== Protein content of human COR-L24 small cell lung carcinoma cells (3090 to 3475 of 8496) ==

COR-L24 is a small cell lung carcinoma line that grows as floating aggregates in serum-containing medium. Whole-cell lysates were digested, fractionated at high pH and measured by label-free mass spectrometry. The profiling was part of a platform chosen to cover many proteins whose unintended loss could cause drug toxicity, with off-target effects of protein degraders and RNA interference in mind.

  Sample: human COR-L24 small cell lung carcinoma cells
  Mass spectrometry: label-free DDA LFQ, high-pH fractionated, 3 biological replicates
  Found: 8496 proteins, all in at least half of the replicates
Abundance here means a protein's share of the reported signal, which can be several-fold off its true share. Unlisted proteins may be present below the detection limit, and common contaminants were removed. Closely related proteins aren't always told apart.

rank	gene	description	amount (ppm)
3090	TGFBR1	TGF-beta receptor type-1	41
3091	OSTF1	Osteoclast-stimulating factor 1	41
3092	SCFD2	Sec1 family domain-containing protein 2	41
3093	EXOSC3	Exosome complex component RRP40	41
3094	PRKAR1B	cAMP-dependent protein kinase type I-beta regulatory subunit	41
3095	TOMM22	Mitochondrial import receptor subunit TOM22 homolog	41
3096	CDKAL1	Threonylcarbamoyladenosine tRNA methylthiotransferase	41
3097	GPR89B/GPR89A	Golgi pH regulator B	41
3098	SH3BP4	SH3 domain-binding protein 4	41
3099	NBEAL1	Neurobeachin-like protein 1	41
3100	SPOCK1	Testican-1	41
3101	ARMC10	Armadillo repeat-containing protein 10	41
3102	IQGAP3	Ras GTPase-activating-like protein IQGAP3	40
3103	PGP	Glycerol-3-phosphate phosphatase	40
3104	PRKAB1	5'-AMP-activated protein kinase subunit beta-1	40
3105	EZH2	Histone-lysine N-methyltransferase EZH2	40
3106	GCLM	Glutamate--cysteine ligase regulatory subunit	40
3107	IRF2BPL	Probable E3 ubiquitin-protein ligase IRF2BPL	40
3108	UTP11	Probable U3 small nucleolar RNA-associated protein 11	40
3109	CISD1	CDGSH iron-sulfur domain-containing protein 1	40
3110	COQ3	Ubiquinone biosynthesis O-methyltransferase, mitochondrial	40
3111	CNOT11	CCR4-NOT transcription complex subunit 11	40
3112	ABTB3	Ankyrin repeat- and BTB/POZ domain-containing protein 3	40
3113	TERF2IP	Telomeric repeat-binding factor 2-interacting protein 1	40
3114	PLOD2	Procollagen-lysine,2-oxoglutarate 5-dioxygenase 2	40
3115	CDC20	Cell division cycle protein 20 homolog	40
3116	CHAF1A	Chromatin assembly factor 1 subunit A	40
3117	RBM22	Pre-mRNA-splicing factor RBM22	40
3118	LEO1	RNA polymerase-associated protein LEO1	40
3119	GTPBP10	GTP-binding protein 10	40
3120	L2HGDH	L-2-hydroxyglutarate dehydrogenase, mitochondrial	40
3121	NEDD1	Protein NEDD1	40
3122	DCAF1	DDB1- and CUL4-associated factor 1	40
3123	GPX4	Phospholipid hydroperoxide glutathione peroxidase GPX4	40
3124	UBE2T	Ubiquitin-conjugating enzyme E2 T	40
3125	MRPL3	Large ribosomal subunit protein uL3m	40
3126	WDFY1	WD repeat and FYVE domain-containing protein 1	40
3127	PRCC	Proline-rich protein PRCC	40
3128	PRAF2	PRA1 family protein 2	40
3129	MRPS7	Small ribosomal subunit protein uS7m	40
3130	CNTFR	Ciliary neurotrophic factor receptor subunit alpha	40
3131	PYCARD	Apoptosis-associated speck-like protein containing a CARD	40
3132	DICER1	Endoribonuclease Dicer	40
3133	MED16	Mediator of RNA polymerase II transcription subunit 16	40
3134	CSNK1G3	Casein kinase I isoform gamma-3	40
3135	STAU2	Double-stranded RNA-binding protein Staufen homolog 2	40
3136	UFC1	Ubiquitin-fold modifier-conjugating enzyme 1	40
3137	APBB1	Amyloid beta precursor protein binding family B member 1	40
3138	PRPF39	Pre-mRNA-processing factor 39	40
3139	GPSM2	G-protein-signaling modulator 2	40
3140	ELAPOR2	Endosome/lysosome-associated apoptosis and autophagy regulator family member 2	40
3141	METTL13	eEF1A lysine and N-terminal methyltransferase	40
3142	RRP1	Ribosomal RNA processing protein 1 homolog A	40
3143	PIK3C3	Phosphatidylinositol 3-kinase catalytic subunit type 3	39
3144	CLPB	Mitochondrial disaggregase	39
3145	SMAD2	Mothers against decapentaplegic homolog 2	39
3146	NOP9	Nucleolar protein 9	39
3147	FABP5	Fatty acid-binding protein 5	39
3148	ATP6V0A2	V-type proton ATPase 116 kDa subunit a 2	39
3149	CHRAC1	Chromatin accessibility complex protein 1	39
3150	CHD1	Chromodomain-helicase-DNA-binding protein 1	39
3151	BCL2L1	Bcl-2-like protein 1	39
3152	KIF20A	Kinesin-like protein KIF20A	39
3153	AATF	Protein AATF	39
3154	SMAP1	Stromal membrane-associated protein 1	39
3155	METTL1	tRNA (guanine-N(7)-)-methyltransferase	39
3156	GID8	Glucose-induced degradation protein 8 homolog	39
3157	NOC4L	Nucleolar complex protein 4 homolog	39
3158	DGLUCY	D-glutamate cyclase, mitochondrial	39
3159	LRP8	Low-density lipoprotein receptor-related protein 8	39
3160	TRIM24	Transcription intermediary factor 1-alpha	39
3161	FAM111B	Serine protease FAM111B	39
3162	TRAPPC8	Trafficking protein particle complex subunit 8	39
3163	UBE3C	Ubiquitin-protein ligase E3C	39
3164	SDHB	Succinate dehydrogenase [ubiquinone] iron-sulfur subunit, mitochondrial	39
3165	C1orf50	Uncharacterized protein C1orf50	39
3166	EXOC8	Exocyst complex component 8	39
3167	RBBP9	Serine hydrolase RBBP9	39
3168	AKAIN1	A-kinase anchor protein inhibitor 1	39
3169	TDRD7	Tudor domain-containing protein 7	39
3170	SNAP29	Synaptosomal-associated protein 29	39
3171	POLR2G	DNA-directed RNA polymerase II subunit RPB7	39
3172	PRPSAP1	Phosphoribosyl pyrophosphate synthase-associated protein 1	39
3173	DDX52	Probable ATP-dependent RNA helicase DDX52	39
3174	CLPTM1	Putative lipid scramblase CLPTM1	39
3175	PPP1R14B	Protein phosphatase 1 regulatory subunit 14B	39
3176	MARK2	Serine/threonine-protein kinase MARK2	39
3177	CHCHD2/CHCHD2P9	Coiled-coil-helix-coiled-coil-helix domain-containing protein 2	39
3178	RHOG	Rho-related GTP-binding protein RhoG	39
3179	GFM2	Ribosome-releasing factor 2, mitochondrial	39
3180	C2orf69	Mitochondrial protein C2orf69	39
3181	CNOT3	CCR4-NOT transcription complex subunit 3	38
3182	FERMT2	Fermitin family homolog 2	38
3183	MEAF6	Chromatin modification-related protein MEAF6	38
3184	RAB33A	Ras-related protein Rab-33A	38
3185	THBS3	Thrombospondin-3	38
3186	UNC119B	Protein unc-119 homolog B	38
3187	FAT4	Protocadherin Fat 4	38
3188	PQBP1	Polyglutamine-binding protein 1	38
3189	FYN	Tyrosine-protein kinase Fyn	38
3190	THOC3	THO complex subunit 3	38
3191	ARRB2	Beta-arrestin-2	38
3192	KIF22	Kinesin-like protein KIF22	38
3193	ARHGAP17	Rho GTPase-activating protein 17	38
3194	SUCLG1	Succinate--CoA ligase [ADP/GDP-forming] subunit alpha, mitochondrial	38
3195	CIAO1	Probable cytosolic iron-sulfur protein assembly protein CIAO1	38
3196	PHF5A	PHD finger-like domain-containing protein 5A	38
3197	RTN4RL2	Reticulon-4 receptor-like 2	38
3198	BAG3	BAG family molecular chaperone regulator 3	38
3199	PEF1	Peflin	38
3200	ALMS1	Centrosome-associated protein ALMS1	38
3201	CYB5B	Cytochrome b5 type B	38
3202	LRRC58	Leucine-rich repeat-containing protein 58	38
3203	SPAG1	Sperm-associated antigen 1	38
3204	SRP19	Signal recognition particle 19 kDa protein	38
3205	IPO8	Importin-8	38
3206	MRPL50	Large ribosomal subunit protein mL50	38
3207	NIBAN2	Protein Niban 2	38
3208	POLR2J/POLR2J3/POLR2J2	DNA-directed RNA polymerase II subunit RPB11-a	38
3209	CANT1	Soluble calcium-activated nucleotidase 1	38
3210	SMG8	Nonsense-mediated mRNA decay factor SMG8	38
3211	BRI3BP	BRI3-binding protein	38
3212	ARL6	ADP-ribosylation factor-like protein 6	38
3213	SDC4	Syndecan-4	38
3214	EIPR1	EARP and GARP complex-interacting protein 1	38
3215	ZC3H18	Zinc finger CCCH domain-containing protein 18	38
3216	CHGB	Secretogranin-1	38
3217	PLXNA3	Plexin-A3	38
3218	ANKRD44	Serine/threonine-protein phosphatase 6 regulatory ankyrin repeat subunit B	38
3219	NBN	Nibrin	38
3220	SLIT3	Slit homolog 3 protein	38
3221	MRPL46	Large ribosomal subunit protein mL46	38
3222	MAP3K20	Mitogen-activated protein kinase kinase kinase 20	38
3223	UBE3B	Ubiquitin-protein ligase E3B	38
3224	PPP3CB	Serine/threonine-protein phosphatase 2B catalytic subunit beta isoform	38
3225	CSNK1A1	Casein kinase I isoform alpha	38
3226	NPC2	NPC intracellular cholesterol transporter 2	38
3227	SLC33A1	Acetyl-coenzyme A transporter 1	38
3228	SLC12A9	Solute carrier family 12 member 9	38
3229	GGH	Gamma-glutamyl hydrolase	38
3230	SCOC	Short coiled-coil protein	38
3231	NUDT2	Bis(5'-nucleosyl)-tetraphosphatase [asymmetrical]	37
3232	DDI2	Protein DDI1 homolog 2	37
3233	PDZRN3	E3 ubiquitin-protein ligase PDZRN3	37
3234	CPNE2	Copine-2	37
3235	ZMYM2	Zinc finger MYM-type protein 2	37
3236	GFUS	GDP-L-fucose synthase	37
3237	TERF2	Telomeric repeat-binding factor 2	37
3238	ARMC1	Armadillo repeat-containing protein 1	37
3239	ATL2	Atlastin-2	37
3240	LNPK	Endoplasmic reticulum junction formation protein lunapark	37
3241	WDR37	WD repeat-containing protein 37	37
3242	HDAC4	Histone deacetylase 4	37
3243	CRACD	Capping protein-inhibiting regulator of actin dynamics	37
3244	TPMT	Thiopurine S-methyltransferase	37
3245	GRM4	Metabotropic glutamate receptor 4	37
3246	MRPL9	Large ribosomal subunit protein bL9m	37
3247	TPPP	Tubulin polymerization-promoting protein	37
3248	DCN	Decorin	37
3249	PMVK	Phosphomevalonate kinase	37
3250	TXNDC15	Thioredoxin domain-containing protein 15	37
3251	KPNA1	Importin subunit alpha-5	37
3252	EML1	Echinoderm microtubule-associated protein-like 1	37
3253	TXNRD3	Thioredoxin reductase 3	37
3254	RNGTT	mRNA-capping enzyme	37
3255	MRPS31	Small ribosomal subunit protein mS31	37
3256	NPTN	Neuroplastin	37
3257	PIK3R2	Phosphatidylinositol 3-kinase regulatory subunit beta	37
3258	SHC1	SHC-transforming protein 1	37
3259	SYNM	Synemin	37
3260	MRPS14	Small ribosomal subunit protein uS14m	37
3261	TMSB10	Thymosin beta-10	37
3262	MRPL38	Large ribosomal subunit protein mL38	37
3263	GTPBP3	5-taurinomethyluridine-[tRNA] synthase subunit GTPB3, mitochondrial	37
3264	MECP2	Methyl-CpG-binding protein 2	37
3265	ETNK1	Ethanolamine kinase 1	37
3266	TAOK3	Serine/threonine-protein kinase TAO3	37
3267	CRAT	Carnitine O-acetyltransferase	37
3268	TPPP3	Tubulin polymerization-promoting protein family member 3	37
3269	CBX2	Chromobox protein homolog 2	37
3270	TENM3	Teneurin-3	37
3271	MYCBP2	E3 ubiquitin-protein ligase MYCBP2	37
3272	YTHDC1	YTH domain-containing protein 1	37
3273	FRYL	Protein furry homolog-like	37
3274	MRPL41	Large ribosomal subunit protein mL41	37
3275	ATG2A	Autophagy-related protein 2 homolog A	37
3276	GEMIN4	Gem-associated protein 4	37
3277	CIAPIN1	Anamorsin	37
3278	EHBP1	EH domain-binding protein 1	37
3279	SAMD4B	Protein Smaug homolog 2	37
3280	NDC1	Nucleoporin NDC1	37
3281	BUD31	Protein BUD31 homolog	37
3282	NPEPL1	Probable aminopeptidase NPEPL1	37
3283	RABGEF1	Rab5 GDP/GTP exchange factor	36
3284	GATD1	Glutamine amidotransferase-like class 1 domain-containing protein 1	36
3285	BCAT2	Branched-chain-amino-acid aminotransferase, mitochondrial	36
3286	KDM4A	Lysine-specific demethylase 4A	36
3287	MAP2K4	Dual specificity mitogen-activated protein kinase kinase 4	36
3288	ISY1	Pre-mRNA-splicing factor ISY1 homolog	36
3289	WTAP	Pre-mRNA-splicing regulator WTAP	36
3290	NECAP1	Adaptin ear-binding coat-associated protein 1	36
3291	UBE3A	Ubiquitin-protein ligase E3A	36
3292	IFT122	Intraflagellar transport protein 122 homolog	36
3293	INTS6	Integrator complex subunit 6	36
3294	LRIG2	Leucine-rich repeats and immunoglobulin-like domains protein 2	36
3295	MAN1A2	Mannosyl-oligosaccharide 1,2-alpha-mannosidase IB	36
3296	LAPTM4A	Lysosomal-associated transmembrane protein 4A	36
3297	EMG1	Ribosomal RNA small subunit methyltransferase NEP1	36
3298	GAMT	Guanidinoacetate N-methyltransferase	36
3299	FAM241A	Uncharacterized protein FAM241A	36
3300	TOMM20	Mitochondrial import receptor subunit TOM20 homolog	36
3301	NUDT16L1	Tudor-interacting repair regulator protein	36
3302	ITFG1	T-cell immunomodulatory protein	36
3303	NIPSNAP2	Protein NipSnap homolog 2	36
3304	ITGA6	Integrin alpha-6	36
3305	PPP4R1	Serine/threonine-protein phosphatase 4 regulatory subunit 1	36
3306	RNF126	E3 ubiquitin-protein ligase RNF126	36
3307	ARFRP1	ADP-ribosylation factor-related protein 1	36
3308	RSBN1L	Lysine-specific demethylase RSBN1L	36
3309	HTATIP2	Protein HTATIP2	36
3310	LZTS1	Leucine zipper putative tumor suppressor 1	36
3311	SIX1	Homeobox protein SIX1	36
3312	DPM1	Dolichol-phosphate mannosyltransferase subunit 1	36
3313	RSBN1	Lysine-specific demethylase 9	36
3314	RBBP5	Retinoblastoma-binding protein 5	36
3315	PTPRT	Receptor-type tyrosine-protein phosphatase T	36
3316	TBC1D9B	TBC1 domain family member 9B	36
3317	GADD45GIP1	Large ribosomal subunit protein mL64	36
3318	FNBP4	Formin-binding protein 4	36
3319	MSH3	DNA mismatch repair protein Msh3	36
3320	REXO2	Oligoribonuclease, mitochondrial	36
3321	PCDHB2	Protocadherin beta-2	36
3322	CDCP1	CUB domain-containing protein 1	36
3323	IRX2	Iroquois-class homeodomain protein IRX-2	36
3324	TMT1A	Thiol S-methyltransferase TMT1A	36
3325	SPTB	Spectrin beta chain, erythrocytic	36
3326	GCFC2	Intron Large complex component GCFC2	36
3327	OSBPL6	Oxysterol-binding protein-related protein 6	35
3328	TSTD1	Thiosulfate:glutathione sulfurtransferase	35
3329	FAAH	Fatty-acid amide hydrolase 1	35
3330	PAK1IP1	p21-activated protein kinase-interacting protein 1	35
3331	AURKA	Aurora kinase A	35
3332	TMEM256	Transmembrane protein 256	35
3333	BOLA2	BolA-like protein 2	35
3334	LYPLAL1	Lysophospholipase-like protein 1	35
3335	PRKAA2	5'-AMP-activated protein kinase catalytic subunit alpha-2	35
3336	GCAT	2-amino-3-ketobutyrate coenzyme A ligase, mitochondrial	35
3337	CPT1A	Carnitine O-palmitoyltransferase 1, liver isoform	35
3338	ARPC1B	Actin-related protein 2/3 complex subunit 1B	35
3339	SUGP1	SURP and G-patch domain-containing protein 1	35
3340	VPS29	Vacuolar protein sorting-associated protein 29	35
3341	TRPT1	tRNA 2'-phosphotransferase 1	35
3342	COG5	Conserved oligomeric Golgi complex subunit 5	35
3343	AP3M2	AP-3 complex subunit mu-2	35
3344	DDX51	ATP-dependent RNA helicase DDX51	35
3345	MPC2	Mitochondrial pyruvate carrier 2	35
3346	MAK16	Protein MAK16 homolog	35
3347	CREB1	Cyclic AMP-responsive element-binding protein 1	35
3348	BCCIP	BRCA2 and CDKN1A-interacting protein	35
3349	MAN2C1	Alpha-mannosidase 2C1	35
3350	FAHD1	Oxaloacetate tautomerase FAHD1, mitochondrial	35
3351	RETREG3	Reticulophagy regulator 3	35
3352	RPL36AL	Ribosomal protein eL42-like	35
3353	CCDC50	Coiled-coil domain-containing protein 50	35
3354	TOM1L1	TOM1-like protein 1	35
3355	EDC3	Enhancer of mRNA-decapping protein 3	35
3356	NCBP3	Nuclear cap-binding protein subunit 3	35
3357	MRPS30	Large ribosomal subunit protein mL65	35
3358	IFT81	Intraflagellar transport protein 81 homolog	35
3359	OCIAD1	OCIA domain-containing protein 1	35
3360	RPF2	Ribosome production factor 2 homolog	35
3361	PDXK	Pyridoxal kinase	35
3362	PDRG1	p53 and DNA damage-regulated protein 1	35
3363	SSX2IP	Afadin- and alpha-actinin-binding protein	35
3364	CDC23	Cell division cycle protein 23 homolog	35
3365	DCP1A	mRNA-decapping enzyme 1A	35
3366	RHOB	Rho-related GTP-binding protein RhoB	35
3367	GCC1	GRIP and coiled-coil domain-containing protein 1	35
3368	NARS2	Asparaginyl-tRNA synthetase	35
3369	EMSY	BRCA2-interacting transcriptional repressor EMSY	35
3370	CNBP	CCHC-type zinc finger nucleic acid binding protein	34
3371	RPS23	Small ribosomal subunit protein uS12	34
3372	RIDA	2-iminobutanoate/2-iminopropanoate deaminase	34
3373	AARSD1	Alanyl-tRNA editing protein Aarsd1	34
3374	MCM3AP	Germinal-center associated nuclear protein	34
3375	TUBGCP3	Gamma-tubulin complex component 3	34
3376	CCZ1/CCZ1B	Vacuolar fusion protein CCZ1 homolog	34
3377	PMS1	PMS1 protein homolog 1	34
3378	WASHC4	WASH complex subunit 4	34
3379	ERGIC1	Endoplasmic reticulum-Golgi intermediate compartment protein 1	34
3380	MLH1	DNA mismatch repair protein Mlh1	34
3381	ARL6IP4	ADP-ribosylation factor-like protein 6-interacting protein 4	34
3382	DDX10	Probable ATP-dependent RNA helicase DDX10	34
3383	QNG1	Queuosine 5'-phosphate N-glycosylase/hydrolase	34
3384	MRPS17	Small ribosomal subunit protein uS17m	34
3385	RPA2	Replication protein A 32 kDa subunit	34
3386	LRRC20	Leucine-rich repeat-containing protein 20	34
3387	EHBP1L1	EH domain-binding protein 1-like protein 1	34
3388	SFSWAP	Splicing factor, suppressor of white-apricot homolog	34
3389	PRKD2	Serine/threonine-protein kinase D2	34
3390	AGRN	Agrin	34
3391	SVIP	Small VCP/p97-interacting protein	34
3392	ARAP1	Arf-GAP with Rho-GAP domain, ANK repeat and PH domain-containing protein 1	34
3393	HLTF	Helicase-like transcription factor	34
3394	ZNF462	Zinc finger protein 462	34
3395	ATP13A1	Endoplasmic reticulum transmembrane helix translocase	34
3396	LAMTOR2	Ragulator complex protein LAMTOR2	34
3397	SH3BP1	SH3 domain-binding protein 1	34
3398	PCDHB8	Protocadherin beta-8	34
3399	HSDL1	Inactive hydroxysteroid dehydrogenase-like protein 1	34
3400	EEPD1	Endonuclease/exonuclease/phosphatase family domain-containing protein 1	34
3401	PWP1	Periodic tryptophan protein 1 homolog	34
3402	VPS11	Vacuolar protein sorting-associated protein 11 homolog	34
3403	ARL6IP5	PRA1 family protein 3	34
3404	ATE1	Arginyl-tRNA--protein transferase 1	34
3405	NDUFAF3	NADH dehydrogenase [ubiquinone] 1 alpha subcomplex assembly factor 3	34
3406	ARMC6	Armadillo repeat-containing protein 6	34
3407	DHX38	Pre-mRNA-splicing factor ATP-dependent RNA helicase PRP16	34
3408	RER1	Protein RER1	34
3409	NCK1	SH2/SH3 adapter protein NCK1	34
3410	TSPYL5	Testis-specific Y-encoded-like protein 5	34
3411	ADAMTS15	A disintegrin and metalloproteinase with thrombospondin motifs 15	34
3412	RAI14	Ankycorbin	34
3413	FTO	Alpha-ketoglutarate-dependent dioxygenase FTO	34
3414	MRPL48	Large ribosomal subunit protein mL48	34
3415	BLM	RecQ-like DNA helicase BLM	34
3416	ANK1	Ankyrin-1	34
3417	CCDC43	Coiled-coil domain-containing protein 43	34
3418	IVD	Isovaleryl-CoA dehydrogenase, mitochondrial	34
3419	PITHD1	PITH domain-containing protein 1	34
3420	UTP6	U3 small nucleolar RNA-associated protein 6 homolog	34
3421	TDRKH	Tudor and KH domain-containing protein	34
3422	DTD1	D-aminoacyl-tRNA deacylase 1	34
3423	SUPT4H1	Transcription elongation factor SPT4	34
3424	FADS1	Acyl-CoA (8-3)-desaturase	34
3425	ELMOD1	ELMO domain-containing protein 1	34
3426	CFAP298	Cilia- and flagella-associated protein 298	34
3427	YTHDF3	YTH domain-containing family protein 3	34
3428	COQ6	Ubiquinone biosynthesis monooxygenase COQ6, mitochondrial	34
3429	PRORP	Mitochondrial ribonuclease P catalytic subunit	34
3430	CADM4	Cell adhesion molecule 4	34
3431	PPIG	Peptidyl-prolyl cis-trans isomerase G	33
3432	INTS9	Integrator complex subunit 9	33
3433	MGME1	Mitochondrial genome maintenance exonuclease 1	33
3434	BUD23	18S rRNA (guanine-N(7))-methyltransferase	33
3435	HINT3	Adenosine 5'-monophosphoramidase HINT3	33
3436	GOSR1	Golgi SNAP receptor complex member 1	33
3437	BRAT1	Integrator complex assembly factor BRAT1	33
3438	FAM171A1	Protein FAM171A1	33
3439	RNF13	E3 ubiquitin-protein ligase RNF13	33
3440	NDUFA6	NADH dehydrogenase [ubiquinone] 1 alpha subcomplex subunit 6	33
3441	H2AC21	Histone H2A type 2-B	33
3442	VPS18	Vacuolar protein sorting-associated protein 18 homolog	33
3443	COQ5	2-methoxy-6-polyprenyl-1,4-benzoquinol methylase, mitochondrial	33
3444	KIFAP3	Kinesin-associated protein 3	33
3445	HMOX2	Heme oxygenase 2	33
3446	EDF1	Endothelial differentiation-related factor 1	33
3447	SCGN	Secretagogin	33
3448	BRD8	Bromodomain-containing protein 8	33
3449	MSL1	Male-specific lethal 1 homolog	33
3450	GTF3C5	General transcription factor 3C polypeptide 5	33
3451	SAAL1	Protein SAAL1	33
3452	COX5A	Cytochrome c oxidase subunit 5A, mitochondrial	33
3453	VARS2	Valine--tRNA ligase, mitochondrial	33
3454	ZRANB2	Zinc finger Ran-binding domain-containing protein 2	33
3455	ATXN2	Ataxin-2	33
3456	DNAJC3	DnaJ homolog subfamily C member 3	33
3457	CENPE	Centromere-associated protein E	33
3458	B4GALT5	Beta-1,4-galactosyltransferase 5	33
3459	AHNAK2	Protein AHNAK2	33
3460	CACHD1	VWFA and cache domain-containing protein 1	33
3461	UTP18	U3 small nucleolar RNA-associated protein 18 homolog	33
3462	ARIH1	E3 ubiquitin-protein ligase ARIH1	33
3463	COG6	Conserved oligomeric Golgi complex subunit 6	33
3464	MED12	Mediator of RNA polymerase II transcription subunit 12	33
3465	NUP58	Nucleoporin p58/p45	33
3466	GNPNAT1	Glucosamine 6-phosphate N-acetyltransferase	33
3467	EPG5	Ectopic P granules protein 5 homolog	33
3468	ERCC2	General transcription and DNA repair factor IIH helicase subunit XPD	33
3469	GCA	Grancalcin	33
3470	SYP	Synaptophysin	33
3471	ARL2	ADP-ribosylation factor-like protein 2	33
3472	TAX1BP3	Tax1-binding protein 3	33
3473	CAMK1D	Calcium/calmodulin-dependent protein kinase type 1D	33
3474	ANTXR1	Anthrax toxin receptor 1	33
3475	TMEM263	Transmembrane protein 263	33